UQCRH – Cytochrome b-c1 complex subunit 6, Equus caballus

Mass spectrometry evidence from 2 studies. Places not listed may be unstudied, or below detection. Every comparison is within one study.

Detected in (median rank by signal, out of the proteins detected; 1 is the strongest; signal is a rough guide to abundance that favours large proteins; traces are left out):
- left ventricle	no. 290 of 4500 (1 study)
- right ventricle	no. 450 of 4600 (1 study)
- left atrium	no. 460 of 4500 (1 study)
- right atrium	no. 540 of 4800 (1 study)
- yolk sac fluid	no. 400 of 660 (1 study)